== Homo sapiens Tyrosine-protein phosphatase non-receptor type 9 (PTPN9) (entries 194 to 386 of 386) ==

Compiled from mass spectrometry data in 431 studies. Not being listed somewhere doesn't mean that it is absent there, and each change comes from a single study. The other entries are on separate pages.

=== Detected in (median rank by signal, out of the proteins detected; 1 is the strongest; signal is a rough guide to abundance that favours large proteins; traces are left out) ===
  medulloblastoma [rank 4200 of 7700 (2 studies, 3700 to 4600)]
  neutrophils [rank 3400 of 5000 (1 study)]
  MEL202 R625G-DEG cells [rank 4200 of 7900 (1 study)]
  mesenchymal stem cells [rank 4200 of 7500 (1 study)]
  U251 cells [rank 3500 of 5400 (1 study)]
  dermal fibroblasts [rank 3700 of 5800 (5 studies, 2900 to 4200)]
  LX-2 cells [rank 4100 of 7300 (2 studies, 3400 to 4800)]
  NCI-H2030 cells [rank 3800 of 6200 (1 study)]
  liver [rank 3800 of 6100 (3 studies, 3500 to 4800)]
  peripheral blood mononuclear cells [rank 3800 of 6300 (2 studies, 3000 to 4600)]
  kidney cortex [rank 3800 of 6200 (1 study)]
  adrenal gland [rank 4000 of 6900 (2 studies, 3300 to 4800)]
  OVCAR-8 cells [rank 4000 of 6600 (1 study)]
  double-positive cells [rank 3700 of 5800 (1 study)]
  SNU-387 cells [rank 3900 of 6300 (2 studies, 3200 to 4500)]
  pelvis [rank 3600 of 5400 (1 study)]
  A375 cells [rank 4000 of 6800 (7 studies, 2600 to 4800)]
  LS180 cells [rank 5100 of 11000 (1 study)]
  cultured cancer cells [rank 4500 of 8300 (1 study)]
  Ewing sarcoma cells [rank 4200 of 7300 (1 study)]
  aortic endothelial cells [rank 4500 of 8600 (1 study)]
  JJN-3 cells [rank 4500 of 8400 (1 study)]
  foreskin fibroblasts [rank 4200 of 7200 (1 study)]
  Huh7 cells [rank 4900 of 9800 (3 studies, 4600 to 5900)]
  U1 cells (Homo sapiens with Human immunodeficiency virus 1) [rank 3900 of 6400 (1 study)]
  HaCaT cells (Homo sapiens with Human alphaherpesvirus 1) [rank 3700 of 5800 (1 study)]
  HUVEC [rank 4300 of 7500 (4 studies, 2800 to 4500)]
  BT-474 cells [rank 4400 of 8000 (2 studies, 4200 to 4600)]
  SU.86.86 cells [rank 4400 of 7900 (1 study)]
  MDA-MB-231 cells [rank 4100 of 6800 (10 studies, middle half 3200 to 4300)]
  HT-29 cells [rank 4400 of 8000 (4 studies, 1200 to 5200)]
  AsPC-1 cells [rank 4100 of 6700 (1 study)]
  H1299 cells [rank 4300 of 7500 (2 studies, 3400 to 5200)]
  SEM cells [rank 4500 of 8100 (1 study)]
  GAMG cells [rank 4200 of 7000 (2 studies, 3300 to 5000)]
  leukemic stem/progenitor cells [rank 4400 of 7800 (1 study)]
  NALM-6 cells [rank 4500 of 8100 (1 study)]
  BT-549 cells [rank 4300 of 7200 (2 studies, 3600 to 4900)]
  TT cells [rank 4500 of 8100 (1 study)]
  JeKo-1 cells [rank 3700 of 5500 (1 study)]
  ovarian tumor [rank 4500 of 8100 (2 studies, 4400 to 4700)]
  pericytes [rank 4100 of 6500 (1 study)]
  1321N1 cells [rank 5200 of 11000 (1 study)]
  MCF-7 cells [rank 4400 of 7800 (7 studies, 3800 to 5600)]
  RS4;11 cells [rank 3900 of 5800 (1 study)]
  neural progenitor cells [rank 3800 of 5700 (1 study)]
  placenta barrier model [rank 4200 of 7000 (1 study)]
  lung tumor [rank 4200 of 6800 (2 studies, 3800 to 4500)]
  colon goblet cells [rank 4200 of 6800 (1 study)]
  HFFF-TERT fibroblasts [rank 4200 of 6900 (2 studies, 3900 to 4600)]
  neurons [rank 3900 of 5800 (1 study)]
  iPSC-derived cardiomyocytes [rank 4200 of 6500 (3 studies, 3900 to 5400)]
  PANC-1 cells [rank 4700 of 8200 (2 studies, 4000 to 5300)]
  HFFF-TERT fibroblasts (Homo sapiens with Vaccinia virus) [rank 4300 of 6900 (2 studies, 3800 to 4800)]
  SW480 cells [rank 4800 of 8500 (3 studies, 4700 to 5800)]
  medulloblastoma tumor [rank 4700 of 8300 (1 study)]
  Huh7 cells (Homo sapiens with MERS coronavirus) [rank 4300 of 6900 (1 study)]
  iPSC-derived neuronal cells [rank 4500 of 7600 (1 study)]
  OCI-AML2 cells [rank 4100 of 6100 (1 study)]
  PC-3 cells [rank 5000 of 9000 (1 study)]
  A549 cells (Homo sapiens with Simian adenovirus Y25 with Severe acute respiratory syndrome coronavirus 2) [rank 4200 of 6400 (1 study)]
  Huh7 cells (Homo sapiens with Severe acute respiratory syndrome coronavirus 2) [rank 4600 of 7600 (1 study)]
  CD8+ CAR-T cells [rank 4200 of 6400 (1 study)]
  HFFF-TERT fibroblasts (Homo sapiens with human cytomegalovirus) [rank 4000 of 5800 (1 study)]
  NCI-H929 cells [rank 4800 of 8500 (1 study)]
  HepG2 cells [rank 4800 of 8400 (4 studies, 3100 to 5400)]
  PL-21 cells [rank 4000 of 5700 (1 study)]
  LNCaP cells [rank 5000 of 8800 (1 study)]
  endothelial colony forming cells [rank 4800 of 8300 (1 study)]
  MelJuSo cells [rank 4300 of 6700 (1 study)]
  colorectal tumor [rank 5300 of 10000 (1 study)]
  K562 cells [rank 4700 of 7700 (7 studies, 2800 to 5300)]
  umbilical vein endothelial cells [rank 4300 of 6500 (1 study)]
  fibroblasts (Homo sapiens with human cytomegalovirus) [rank 4300 of 6600 (1 study)]
  H441 cells [rank 4700 of 7700 (2 studies, 4300 to 5100)]
  HFFF-TERT fibroblasts (Homo sapiens with Human betaherpesvirus 5) [rank 4500 of 7000 (2 studies, 3600 to 5300)]
  QBI-293 cells [rank 4500 of 7000 (1 study)]
  valve interstitial cells [rank 4700 of 7600 (1 study)]
  N/TERT-1 keratinocytes [rank 4500 of 6900 (1 study)]
  U2OS cells [rank 4700 of 7500 (4 studies, 4100 to 5600)]
  iPSC-derived cardiac cells [rank 4500 of 6800 (1 study)]
  MCF10A cells [rank 4600 of 7300 (4 studies, 3500 to 4900)]
  pericytes (Homo sapiens with Severe acute respiratory syndrome coronavirus 2) [rank 4400 of 6500 (1 study)]
  Hep3B2.1-7 cells [rank 4400 of 6600 (1 study)]
  pancreatic islets [rank 4600 of 6900 (1 study)]
  pericytes (Homo sapiens with Human immunodeficiency virus 1 with Severe acute respiratory syndrome coronavirus 2) [rank 4400 of 6500 (1 study)]
  MIA PaCa-2 cells [rank 4900 of 7800 (2 studies, 4600 to 5200)]
  OV231 cells [rank 4700 of 7200 (1 study)]
  exocrine pancreas [rank 4600 of 6700 (1 study)]
  pancreatic neuroendocrine neoplasm [rank 4700 of 7000 (1 study)]
  iPSC-derived midbrain progenitor cells [rank 4600 of 6700 (1 study)]
  brain microvascular endothelial cells [rank 4500 of 6500 (2 studies, 3700 to 5400)]
  thoracic aorta [rank 4700 of 6800 (1 study)]
  cancer cell lines [rank 4800 of 6900 (2 studies, 4500 to 5100)]
  MEG-01 cells [rank 4900 of 7300 (2 studies, 4800 to 5000)]
  retinal pigment epithelium [rank 4900 of 7100 (1 study)]
  SK-MEL-147 cells [rank 5100 of 8000 (1 study)]
  liver metastasis [rank 4800 of 7000 (1 study)]
  SK-MEL-2 cells [rank 5300 of 8000 (1 study)]
  mobilized peripheral blood CD34+ cells [rank 5400 of 8300 (1 study)]
  NCI-H1975 cells [rank 5300 of 7900 (1 study)]
  trophectoderm-like cells [rank 5700 of 8600 (1 study)]
  KYSE-270 cells [rank 5600 of 8300 (1 study)]
  COR-L24 cells [rank 5700 of 8500 (1 study)]
  Merkel cell carcinoma xenograft tumor (Homo sapiens with Mus musculus) [rank 6400 of 11000 (1 study)]
  SW1463 cells [rank 6000 of 8600 (1 study)]
  prostate cancer cells [rank 6400 of 9600 (1 study)]

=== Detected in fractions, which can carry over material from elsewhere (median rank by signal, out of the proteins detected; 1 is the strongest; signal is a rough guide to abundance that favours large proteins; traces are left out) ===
  angular gyrus, sarkosyl-insoluble fraction [rank 1300 of 7500 (1 study)]
  fibroblasts, organelles (Homo sapiens with Murine respirovirus) [rank 1500 of 6700 (1 study)]
  fibroblasts, organelles [rank 1600 of 6700 (1 study)]

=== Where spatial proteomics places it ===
  cytosol, including cytoskeleton [NCI-H322 cells]

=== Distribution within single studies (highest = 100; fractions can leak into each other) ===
  TALL-104 cells 100, P30-OHKUBO cells 71, LC4-1 cells 69, CCRF-HSB-2 cells 69, down to RPMI-8402 cells 35
  LPS141 cells 100, NCI-H2030 cells 53, SK-MEL-2 cells 51, SK-MEL-147 cells 50, down to K562 cells 31
  HEK293 cells 100, A549 cells 53, GAMG cells 46, RKO cells 32, down to HepG2 cells 3
  GIN8 cells membranes 100, astrocytes membranes 82, GIN31 cells membranes 82, GIN28 cells membranes 49
  fractions of neural stem cells: cytosol 100, whole 85, nucleus 46

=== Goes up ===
  migrasomes purified from human 786-O renal carcinoma cells | ITM2B knockdown vs control | 1.6x (n=3)
  human A549 lung adenocarcinoma cells pre-treated with interferon alpha | RTCB knockout vs non-targeting control, both pre-treated with interferon alpha | quantified only in RTCB KO (n=4)
  surgically resected breast tissue from patients with triple-negative breast cancer | triple-negative breast tumor vs matched adjacent non-tumor tissue | 2.4x (n=9)
  10-week cortical organoids differentiated from human induced pluripotent stem cells vs human induced pluripotent stem cells (UCLiOO017-A-1 line) | cortical organoids (IDMA medium) vs undifferentiated iPSCs | 1.6x (n=3)
  10-week cortical organoids differentiated from human induced pluripotent stem cells vs human induced pluripotent stem cells (UCLiOO017-A-1 line) | cortical organoids (BrainPhys medium) vs undifferentiated iPSCs | 2.3x (n=3)
  human HCC827 lung adenocarcinoma cells | gefitinib-resistant HCC827/GR vs parental HCC827 | 1.7x (n=3)
  crude chromatin fraction of human HEK293 cells | heat shock vs control | 3.9x (n=3)
  crude chromatin fraction of human HEK293 cells | heat shock followed by recovery vs control | 2.7x (n=3)
  CD34-positive hematopoietic stem cells from mobilized peripheral blood of healthy donors, expanded in vitro | 14 days on 2D polystyrene vs day 0 | 2.1x (n=4)
  CD34-positive hematopoietic stem cells from mobilized peripheral blood of healthy donors, expanded in vitro | 14 days on 3D PDMS scaffolds vs day 0 | 2.2x (n=4)
  induced hepatocytes differentiated from human iPSCs in culture vs human induced pluripotent stem cells | induced hepatocytes vs iPSCs, both control | 1.5x (n=5)
  human hiPSC-derived Ngn2-induced neurons vs human hiPSCs | Ngn2-induced neurons (18 days) vs hiPSCs | 2.3x (n=2)
  H9 human embryonic stem cells differentiating into induced neurons by NGN2 induction | day 6 vs day 0 of neuronal differentiation | 1.4x (n=2)
  H9 human embryonic stem cells differentiating into induced neurons by NGN2 induction | day 8 vs day 0 of neuronal differentiation | 2.4x (n=2)
  H9 human embryonic stem cells differentiating into induced neurons by NGN2 induction | day 10 vs day 0 of neuronal differentiation | 2.9x (n=2)
  H9 human embryonic stem cells differentiating into induced neurons by NGN2 induction | day 12 vs day 0 of neuronal differentiation | 3.6x (n=2)
  human iPSC-derived NGN2-induced glial-free excitatory neurons (igNeurons) differentiated from iPSCs | 9 days of differentiation vs undifferentiated iPSCs | 4.9x (n=3)
  human iPSC-derived NGN2-induced glial-free excitatory neurons (igNeurons) differentiated from iPSCs | day 40 neurons vs undifferentiated iPSCs | 17x (n=3)
  human H9 embryonic stem cell-derived induced neurons at day 20 of differentiation | ATG12 knockout vs wild type | 1.6x (n=4)
  human iPSC-derived cells carrying doxycycline-inducible NGN2, cultured feeder-free | day 14 of neuronal induction vs undifferentiated iPSCs | 2x (n=3)
  human iPSC-derived cardiomyocytes | day 60 vs day 5 of maturation, cTnC D65A mutant | quantified only in D65A day 60 flat (n=3)
  human KOLF2.1J iPSCs differentiated into neurons in culture | day 7 of neuronal differentiation vs undifferentiated iPSCs | 2.7x (n=5)
  human KOLF2.1J iPSCs differentiated into neurons in culture | day 10 of neuronal differentiation vs undifferentiated iPSCs | 2.8x (n=5)
  human KOLF2.1J iPSCs differentiated into neurons in culture | day 14 of neuronal differentiation vs undifferentiated iPSCs | 3x (n=5)
  human KOLF2.1J iPSCs differentiated into neurons in culture | day 21 of neuronal differentiation vs undifferentiated iPSCs | 2.9x (n=5)
  human KOLF2.1J iPSCs differentiated into neurons in culture | day 28 of neuronal differentiation vs undifferentiated iPSCs | 3.1x (n=5)
  human NGN3-inducible iPSC-derived neurons (NGN3m line) differentiated in culture | day 5 vs day 3 of doxycycline-induced NGN3 differentiation | 2x (n=3)
  human Ff-I01 iPSCs differentiated into hepatocyte-like cells in 2D culture | day 11 of differentiation vs day 0 iPSCs | 1.5x (n=3)
  human Ff-I01 iPSCs differentiated into hepatocyte-like cells in 2D culture | day 13 of differentiation vs day 0 iPSCs | 1.6x (n=3)
  human Ff-I01 iPSCs differentiated into hepatocyte-like cells in 2D culture | day 17 of differentiation vs day 0 iPSCs | 1.7x (n=2)
  human jejunal enteroids derived from adult stem cells | apical-out suspension culture vs Matrigel culture, both in differentiation medium for 6 days | 2.3x (n=4)
  membrane proteins from human lung adenocarcinoma cell lines | CL1-5 cell line vs CL1-0 cell line | 2.5x (n=3)
  human MCF7 breast cancer cells | long-term estrogen-deprived (LTED) vs parental, both serum-starved and unstimulated | 1.5x (n=3)
  human MCF7 breast cancer cells | long-term estrogen deprivation vs parental regular medium | 1.6x (n=3)
  human MIA PaCa-2 pancreatic cancer cells | hydroxychloroquine vs water control | quantified only in HCQ (n=3)
  human PaTu-8902 pancreatic cancer cells | 500 nM brequinar (7 days) vs DMSO | 1.5x (n=3)
  human PaTu-8902 pancreatic cancer cells | 5 uM brequinar (7 days) vs DMSO | 2.2x (n=3)
  human RD-ES Ewing sarcoma cells with doxycycline-inducible EWSR1-FLI1 shRNA | doxycycline-induced EWSR1-FLI1 knockdown vs untreated | 1.8x (n=3)
  human SH-SY5Y neuroblastoma cells | differentiated vs undifferentiated, wild type | 1.7x (n=3)
  human SH-SY5Y neuroblastoma cells | retinoic acid in 10% FBS for 6 days vs undifferentiated | 1.5x (n=3)
  human SH-SY5Y neuroblastoma cells | retinoic acid then retinoic acid plus TPA in 10% FBS for 6 days vs undifferentiated | 1.5x (n=3)
  human SH-SY5Y neuroblastoma cells | retinoic acid then retinoic acid plus TPA in 3% FBS for 6 days vs undifferentiated | 1.6x (n=3)
  human U251 glioblastoma cells under continuous temozolomide treatment | temozolomide for 6 days vs untreated | 1.6x (n=5)
  human VCaP prostate cancer cells after 2 days in hormone-deprived medium | 1 nM R1881 for 14 h vs DMSO | 1.6x (n=3)
  human VCaP prostate cancer cells after 2 days in hormone-deprived medium | 1 nM R1881 for 28 h vs DMSO | 1.6x (n=3)
  human WaGa Merkel cell carcinoma cells | TA shRNA knockdown vs wild type (10 days) | 2.3x (n=3)

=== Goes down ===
  human A375 melanoma cells | CR-1-31-B (10 nM, 36 h) vs DMSO | 1.5x (n=4)
  BRAF-inhibitor-resistant human A375R melanoma cells selected with PLX4032 vs human A375 melanoma cells | BRAF-inhibitor-resistant A375R vs parental A375, both DMSO-treated | 2.3x (n=4)
  primary normal human bronchial epithelial cells (NHBE) grown in culture | DZNep vs vehicle, mock-infected | 2x (n=6)
  human BxPC-3 pancreatic ductal adenocarcinoma cells | RS-35d (20 µM, 24 h) vs DMSO vehicle | quantified only in Control (n=3)
  adipocytes differentiated in culture from stromal vascular fraction cells of human subcutaneous adipose tissue | rosiglitazone vs solvent control | 1.9x (n=7)
  embryoid bodies differentiated from human HS980 embryonic stem cells vs human HS980 embryonic stem cells | embryoid body differentiation vs undifferentiated stem cells | 1.3x (n=3)
  patient-derived GNS166 glioma stem cells cultured as adherent neural stem cell cultures | 5 µM FRB44 vs untreated | 1.8x (n=4)
  patient-derived GNS166 glioma stem cells cultured as adherent neural stem cell cultures | 5 µM FRB56 vs untreated | 2.1x (n=4)
  human HT-29 colorectal adenocarcinoma cells | 25 µM mitragynine (24 h) vs DMSO vehicle | 6.5x (n=5)
  H9 human embryonic stem cells differentiating into induced neurons by NGN2 induction | day 2 vs day 0 of neuronal differentiation | 1.5x (n=2)
  human K029A melanoma cells | chronic BRAF-inhibitor resistant vs parental, both DMSO-treated | 1.6x (n=3)
  human K562 chronic myeloid leukemia cells and their imatinib-resistant derivative ImR | imatinib-resistant ImR vs parental K562, both drug-free | 1.6x (n=4)
  immortalized human KM155C25 skeletal muscle satellite cells | differentiation day 1 (24 h) vs proliferating myoblasts (day -1) | 1.4x (n=3)
  immortalized human KM155C25 skeletal muscle satellite cells | differentiation day 2 (48 h) vs proliferating myoblasts (day -1) | 1.5x (n=3)
  immortalized human KM155C25 skeletal muscle satellite cells | differentiation day 3 (72 h) vs proliferating myoblasts (day -1) | 1.7x (n=3)
  immortalized human KM155C25 skeletal muscle satellite cells | differentiation day 4 (96 h) vs proliferating myoblasts (day -1) | 1.8x (n=3)
  human PC-3 prostate cancer cells | long-term zinc treatment vs untreated | 1.9x (n=3)
  human SKOV3-IP1 ovarian cancer cells | 500 nM decitabine vs untreated | quantified only in control (n=3)
  tissue-engineered human veins | reconditioning with whole blood vs decellularized | 1.3x (n=15)

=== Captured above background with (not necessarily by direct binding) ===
  anti-V5 pull-downs from human HAP1 cells | GSE1-V5 pull-down vs untagged control pull-down, both etoposide-treated | 2.4x (n=3)
  BirA*-FLAG bait BioID streptavidin pull-downs from human Flp-In T-REx 293 cells | Kir2.1 Δ314-315 mutant BioID vs transmembrane control BioID | quantified only in Kir2.1 mutant (n=3)
  anti-GFP pull-downs from human HEK293 cells | GFP-NRBP1 pull-down vs wild-type cells (no GFP), untreated | 2.5x (n=5, technical repeats)
  anti-HA pull-downs from human SH-SY5Y cells stably expressing HA-FLAG-tagged proteins | HA-FLAG-CCNF pull-down vs HA-FLAG-TBC1D7 pull-down | quantified only in CCNF bait (n=3)
  streptavidin pull-downs of biotinylated proteins from human umbilical vein endothelial cells (HUVEC) | Rab3b-APEX2 pull-down vs NES-APEX2 pull-down | 2.8x (n=3)

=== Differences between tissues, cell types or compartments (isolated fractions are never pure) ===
  Homo sapiens | primary adipocytes vs stromal vascular fraction | 4.9x lower (n=7)
  Homo sapiens | hepatic stellate cells vs hepatocytes | 5.7x higher (n=3)
  human neural stem cells | nucleus vs whole cell input | 1.8x lower (n=4)
  human neural stem cells | nucleus vs cytosol | 2.2x lower (n=4)
  Homo sapiens | whole adipose tissue vs stromal vascular fraction | 2.2x lower (n=7)

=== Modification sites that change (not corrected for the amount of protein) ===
  S324 phosphorylation (P43378): human BT-474 cells | 10% serum (10 min) vs untreated | 2x lower (n=4)
  S324 phosphorylation (P43378): human cardiac myocytes (HCM) in culture | 10% serum (10 min) vs untreated | 1.8x lower (n=4)